**SEC23IP – SEC23 interacting protein, Gallus gallus**

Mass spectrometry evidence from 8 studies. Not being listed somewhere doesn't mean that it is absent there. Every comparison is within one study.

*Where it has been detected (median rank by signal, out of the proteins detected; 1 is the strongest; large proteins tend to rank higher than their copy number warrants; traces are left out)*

bursa of Fabricius (Gallus gallus with Reticuloendotheliosis virus) — rank 890 of 5600 (1 study)
brain — rank 1400 of 6300 (1 study)
embryonic fibroblasts — rank 980 of 2300 (1 study)
DT40 cells — rank 1500 of 5100 (2 studies, 1400 to 1600)
liver — rank 2000 of 5300 (1 study)
chondrogenic micromass culture — rank 2700 of 5900 (1 study)
midbrain — rank 3000 of 5800 (1 study)

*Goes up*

chondrogenic micromass cultures from chicken embryonic limb bud chondroprogenitor cells | day 15 vs day 1 of chondrogenic culture | 1.5× (n=3)